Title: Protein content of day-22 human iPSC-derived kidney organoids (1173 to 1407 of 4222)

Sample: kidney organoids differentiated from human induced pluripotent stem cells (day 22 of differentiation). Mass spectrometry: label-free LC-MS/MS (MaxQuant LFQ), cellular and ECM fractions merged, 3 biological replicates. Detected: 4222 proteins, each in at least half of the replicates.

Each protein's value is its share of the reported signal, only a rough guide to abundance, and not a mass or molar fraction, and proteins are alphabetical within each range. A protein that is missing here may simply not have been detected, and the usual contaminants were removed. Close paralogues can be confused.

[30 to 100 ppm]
gene_name,protein_id,name
ABAT,P80404,"4-aminobutyrate aminotransferase, mitochondrial"
ABHD11,Q8NFV4,sn-1-specific diacylglycerol lipase ABHD11
ACLY,P53396,ATP-citrate synthase
ACP1,P24666,Low molecular weight phosphotyrosine protein phosphatase
ACY1,Q03154,Aminoacylase-1
AFDN,P55196,Afadin
AGPAT3,Q9NRZ7,1-acyl-sn-glycerol-3-phosphate acyltransferase gamma
AIF1L,Q9BQI0,Allograft inflammatory factor 1-like
AIMP2,Q13155,Aminoacyl tRNA synthase complex-interacting multifunctional protein 2
AK4,P27144,"Adenylate kinase 4, mitochondrial"
ALDH18A1,P54886,Delta-1-pyrroline-5-carboxylate synthase
ALDH3A2,P51648,Aldehyde dehydrogenase family 3 member A2
ALDH4A1,P30038,"Delta-1-pyrroline-5-carboxylate dehydrogenase, mitochondrial"
ANXA7,P20073,Annexin A7
AP1G1,O43747,AP-1 complex subunit gamma-1
AP2S1,P53680,AP-2 complex subunit sigma
AP3B1,O00203,AP-3 complex subunit beta-1
AP3D1,O14617,AP-3 complex subunit delta-1
APOE,P02649,Apolipoprotein E
ARF5,P84085,ADP-ribosylation factor 5
ARF6,P62330,ADP-ribosylation factor 6
ARFGEF1,Q9Y6D6,Brefeldin A-inhibited guanine nucleotide-exchange protein 1
ARL1,P40616,ADP-ribosylation factor-like protein 1
ATIC,P31939,Bifunctional purine biosynthesis protein ATIC
ATP5F1EP2/ATP5F1E,Q5VTU8,"ATP synthase subunit epsilon-like protein, mitochondrial"
ATP5ME,P56385,"ATP synthase F(0) complex subunit e, mitochondrial"
ATP6V0A1,Q93050,V-type proton ATPase 116 kDa subunit a 1
BCAT2,O15382,"Branched-chain-amino-acid aminotransferase, mitochondrial"
BLMH,Q13867,Bleomycin hydrolase
BLVRB,P30043,Flavin reductase (NADPH)
BZW1,Q7L1Q6,eIF5-mimic protein 2
C5orf24,Q7Z6I8,UPF0461 protein C5orf24
CAPN2,P17655,Calpain-2 catalytic subunit
CBX8,Q9HC52,Chromobox protein homolog 8
CD151,P48509,CD151 antigen
CD46,P15529,Membrane cofactor protein
CD47,Q08722,Leukocyte surface antigen CD47
CDV3,Q9UKY7,Protein CDV3 homolog
CHD2,O14647,Chromodomain-helicase-DNA-binding protein 2
CHID1,Q9BWS9,Chitinase domain-containing protein 1
CLIC4,Q9Y696,Chloride intracellular channel protein 4
CLINT1,Q14677,Clathrin interactor 1
CNP,P09543,"2',3'-cyclic-nucleotide 3'-phosphodiesterase"
CNPY3,Q9BT09,Protein canopy homolog 3
COIL,P38432,Coilin
COPS2,P61201,COP9 signalosome complex subunit 2
COPS5,Q92905,COP9 signalosome complex subunit 5
COPS6,Q7L5N1,COP9 signalosome complex subunit 6
CORO1B,Q9BR76,Coronin-1B
COX5B,P10606,"Cytochrome c oxidase subunit 5B, mitochondrial"
COX7A2,P14406,"Cytochrome c oxidase subunit 7A2, mitochondrial"
CPNE1,Q99829,Copine-1
CPT2,P23786,"Carnitine O-palmitoyltransferase 2, mitochondrial"
CRK,P46108,Adapter molecule crk
CSTF1,Q05048,Cleavage stimulation factor subunit 1
CTTN,Q14247,Src substrate cortactin
CYFIP1,Q7L576,Cytoplasmic FMR1-interacting protein 1
DAG1,Q14118,Dystroglycan 1
DBNL,Q9UJU6,Drebrin-like protein
DCXR,Q7Z4W1,L-xylulose reductase
DDRGK1,Q96HY6,DDRGK domain-containing protein 1
DDT/DDTL,P30046,D-dopachrome decarboxylase
DDX19A/DDX19B,Q9NUU7,ATP-dependent RNA helicase DDX19A
DDX21,Q9NR30,Nucleolar RNA helicase 2
DDX3Y,O15523,ATP-dependent RNA helicase DDX3Y
DDX42,Q86XP3,ATP-dependent RNA helicase DDX42
DNAJA1,P31689,DnaJ homolog subfamily A member 1
DNAJC3,Q13217,DnaJ homolog subfamily C member 3
DYNC1LI2,O43237,Cytoplasmic dynein 1 light intermediate chain 2
DYNLRB1/DYNLRB2,Q9NP97,Dynein light chain roadblock-type 1
EBNA1BP2,Q99848,Probable rRNA-processing protein EBP2
EEA1,Q15075,Early endosome antigen 1
EIF2S2,P20042,Eukaryotic translation initiation factor 2 subunit 2
EIF3G,O75821,Eukaryotic translation initiation factor 3 subunit G
EIF4B,P23588,Eukaryotic translation initiation factor 4B
EIF4E,P06730,Eukaryotic translation initiation factor 4E
ENTPD5,O75356,Nucleoside diphosphate phosphatase ENTPD5
ERLIN2,O94905,Erlin-2
ETF1,P62495,Eukaryotic peptide chain release factor subunit 1
FAF2,Q96CS3,FAS-associated factor 2
FARSA,Q9Y285,Phenylalanine--tRNA ligase alpha subunit
FLNC,Q14315,Filamin-C
GCN1,Q92616,Stalled ribosome sensor GCN1
GDI1,P31150,Rab GDP dissociation inhibitor alpha
GNPDA1,P46926,Glucosamine-6-phosphate deaminase 1
GOT1,P17174,"Aspartate aminotransferase, cytoplasmic"
GPS1,Q13098,COP9 signalosome complex subunit 1
GPX4,P36969,Phospholipid hydroperoxide glutathione peroxidase GPX4
GRB2,P62993,Growth factor receptor-bound protein 2
GSS,P48637,Glutathione synthetase
GSTM1/GSTM4,P09488,Glutathione S-transferase Mu 1
GSTT1,P30711,Glutathione S-transferase theta-1
HCFC1,P51610,Host cell factor 1
HDAC1,Q13547,Histone deacetylase 1
HEBP1,Q9NRV9,Heme-binding protein 1
HM13,Q8TCT9,Signal peptide peptidase
HNRNPH2,P55795,Heterogeneous nuclear ribonucleoprotein H2
HUWE1,Q7Z6Z7,E3 ubiquitin-protein ligase HUWE1
HYDIN,Q4G0P3,Hydrocephalus-inducing protein homolog
IARS2,Q9NSE4,"Isoleucine--tRNA ligase, mitochondrial"
INF2,Q27J81,Inverted formin-2
ISLR,O14498,Immunoglobulin superfamily containing leucine-rich repeat protein
IST1,P53990,IST1 homolog
ITGA1,P56199,Integrin alpha-1
JAGN1,Q8N5M9,Protein jagunal homolog 1
LAMA1,P25391,Laminin subunit alpha-1
LEFTY2,O00292,Left-right determination factor 2
LMF1,Q96S06,Lipase maturation factor 1
LONP1,P36776,"Lon protease homolog, mitochondrial"
LRATD2,Q96KN1,Protein LRATD2
LRPAP1,P30533,Alpha-2-macroglobulin receptor-associated protein
LTA4H,P09960,Leukotriene A-4 hydrolase
M6PR,P20645,Cation-dependent mannose-6-phosphate receptor
MAGOHB,Q96A72,Protein mago nashi homolog 2
MAGT1,Q9H0U3,Dolichyl-diphosphooligosaccharide--protein glycosyltransferase subunit MAGT1
MAT2B,Q9NZL9,Methionine adenosyltransferase 2 subunit beta
MCM3,P25205,DNA replication licensing factor MCM3
MCM7,P33993,DNA replication licensing factor MCM7
MEAK7,Q6P9B6,MTOR-associated protein MEAK7
METAP1,P53582,Methionine aminopeptidase 1
MIA3,Q5JRA6,Transport and Golgi organization protein 1 homolog
MOB1A/MOB1B,Q9H8S9,MOB kinase activator 1A
MOV10,Q9HCE1,Helicase MOV-10
MRC2,Q9UBG0,C-type mannose receptor 2
MRPL39,Q9NYK5,Large ribosomal subunit protein mL39
MTAP,Q05DJ2,Purine nucleoside phosphorylase
MYBBP1A,Q9BQG0,Myb-binding protein 1A
MYO1C,O00159,Unconventional myosin-Ic
NCKAP1,Q9Y2A7,Nck-associated protein 1
NDUFA13,Q9P0J0,NADH dehydrogenase [ubiquinone] 1 alpha subcomplex subunit 13
NDUFA9,Q16795,"NADH dehydrogenase [ubiquinone] 1 alpha subcomplex subunit 9, mitochondrial"
NDUFV1,P49821,"NADH dehydrogenase [ubiquinone] flavoprotein 1, mitochondrial"
NECTIN2,Q92692,Nectin-2
NIPSNAP2,O75323,Protein NipSnap homolog 2
NIT2,Q9NQR4,Omega-amidase NIT2
NME1,P15531,Nucleoside diphosphate kinase A
NPHS1,O60500,Nephrin
NUP107,P57740,Nuclear pore complex protein Nup107
NUP133,Q8WUM0,Nuclear pore complex protein Nup133
NXF1,Q9UBU9,Nuclear RNA export factor 1
OK/KNS-cl.6,Q8NI62,Ribosomal protein S2
OLA1,Q9NTK5,Obg-like ATPase 1
PABPC4,Q13310,Polyadenylate-binding protein 4
PALLD,Q8WX93,Palladin
PAPSS1,O43252,Bifunctional 3'-phosphoadenosine 5'-phosphosulfate synthase 1
PC,P11498,"Pyruvate carboxylase, mitochondrial"
PCBD1,P61457,Pterin-4-alpha-carbinolamine dehydratase
PDGFC,Q9NRA1,Platelet-derived growth factor C
PDLIM7,Q9NR12,PDZ and LIM domain protein 7
PDS5B,Q9NTI5,Sister chromatid cohesion protein PDS5 homolog B
PEPD,P12955,Xaa-Pro dipeptidase
PES1,O00541,Pescadillo homolog
PFAS,O15067,Phosphoribosylformylglycinamidine synthase
PFKP,Q01813,"ATP-dependent 6-phosphofructokinase, platelet type"
PHIP,Q8WWQ0,PH-interacting protein
PHPT1,Q9NRX4,14 kDa phosphohistidine phosphatase
PLCG1,Q4LE43,Phosphoinositide phospholipase C
PLTP,P55058,Phospholipid transfer protein
PLXNA1,Q9UIW2,Plexin-A1
POLR2A,P24928,DNA-directed RNA polymerase II subunit RPB1
POLR2B,P30876,DNA-directed RNA polymerase II subunit RPB2
PPA2,Q9H2U2,"Inorganic pyrophosphatase 2, mitochondrial"
PPIF,P30405,"Peptidyl-prolyl cis-trans isomerase F, mitochondrial"
PPIG,Q13427,Peptidyl-prolyl cis-trans isomerase G
PREP,P48147,Prolyl endopeptidase
PRKACA,P17612,cAMP-dependent protein kinase catalytic subunit alpha
PRKACB,P22694,cAMP-dependent protein kinase catalytic subunit beta
PRKAR1A,P10644,cAMP-dependent protein kinase type I-alpha regulatory subunit
PRPF40A,O75400,Pre-mRNA-processing factor 40 homolog A
PSMA2,P25787,Proteasome subunit alpha type-2
PSMC4,P43686,26S proteasome regulatory subunit 6B
PSMD8,P48556,26S proteasome non-ATPase regulatory subunit 8
Q9UE89,Q9UE89,Beta-actin
QDPR,P09417,Dihydropteridine reductase
RAB11A,P62491,Ras-related protein Rab-11A
RAB18,Q9NP72,Ras-related protein Rab-18
RAD21,O60216,Double-strand-break repair protein rad21 homolog
RANGAP1,P46060,Ran GTPase-activating protein 1
RARS1,P54136,"Arginine--tRNA ligase, cytoplasmic"
RBM25,P49756,RNA-binding protein 25
RBM3,P98179,RNA-binding protein 3
RER1,O15258,Protein RER1
RMDN3,Q96TC7,Regulator of microtubule dynamics protein 3
RNPEP,Q9H4A4,Aminopeptidase B
RPRD1B,Q9NQG5,Regulation of nuclear pre-mRNA domain-containing protein 1B
RRAS,P10301,Ras-related protein R-Ras
RTRAF,Q9Y224,"RNA transcription, translation and transport factor protein"
SART3,Q15020,"Spliceosome associated factor 3, U4/U6 recycling protein"
SCAF1,Q9H7N4,"Splicing factor, arginine/serine-rich 19"
SCAMP2,O15127,Secretory carrier-associated membrane protein 2
SCAMP4,Q969E2,Secretory carrier-associated membrane protein 4
SCFD1,Q8WVM8,Sec1 family domain-containing protein 1
SCRN1,Q12765,Secernin-1
SDHB,P21912,"Succinate dehydrogenase [ubiquinone] iron-sulfur subunit, mitochondrial"
SEPTIN8,Q92599,Septin-8
SFN,P31947,14-3-3 protein sigma
SFXN2,Q96NB2,Sideroflexin-2
SLC37A4,O43826,Glucose-6-phosphate exchanger SLC37A4
SMAP,O00193,Small acidic protein
SMARCA4,P51532,SWI/SNF-related matrix-associated actin-dependent regulator of chromatin subfamily A member 4
SMU1,Q2TAY7,WD40 repeat-containing protein SMU1
SNCA,P37840,Alpha-synuclein
SNRNP70,P08621,U1 small nuclear ribonucleoprotein 70 kDa
SNX3,O60493,Sorting nexin-3
SRSF11,Q05519,Serine/arginine-rich splicing factor 11
SRSF5,Q13243,Serine/arginine-rich splicing factor 5
STAG1,Q8WVM7,Cohesin subunit SA-1
STOML2,Q9UJZ1,"Stomatin-like protein 2, mitochondrial"
STX7,O15400,Syntaxin-7
SUGT1,Q9Y2Z0,Protein SGT1 homolog
SUN1,O94901,SUN domain-containing protein 1
SUN2,Q9UH99,SUN domain-containing protein 2
TCEA1,P23193,Transcription elongation factor A protein 1
TCERG1,O14776,Transcription elongation regulator 1
TIA1,P31483,Cytotoxic granule associated RNA binding protein TIA1
TIMM44,O43615,Mitochondrial import inner membrane translocase subunit TIM44
TMBIM6,F8VR05,Bax inhibitor 1
TMEM167A,Q8TBQ9,Protein kish-A
TOMM70,O94826,Mitochondrial import receptor subunit TOM70
TOP2A,P11388,DNA topoisomerase 2-alpha
TWF2,Q6IBS0,Twinfilin-2
UBE2M,P61081,NEDD8-conjugating enzyme Ubc12
UBQLN1,Q9UMX0,Ubiquilin-1
UGP2,Q16851,UTP--glucose-1-phosphate uridylyltransferase
UQCRB,P14927,Cytochrome b-c1 complex subunit 7
USO1,O60763,General vesicular transport factor p115
USP14,P54578,Ubiquitin carboxyl-terminal hydrolase 14
UTP18,Q9Y5J1,U3 small nucleolar RNA-associated protein 18 homolog
UTRN,P46939,Utrophin
VPS13C,Q709C8,Intermembrane lipid transfer protein VPS13C
WDFY1,Q8IWB7,WD repeat and FYVE domain-containing protein 1
YAP1,P46937,Transcriptional coactivator YAP1
YIPF5,Q969M3,Protein YIPF5
YTHDF3,Q7Z739,YTH domain-containing family protein 3
ZC3H11A,O75152,Zinc finger CCCH domain-containing protein 11A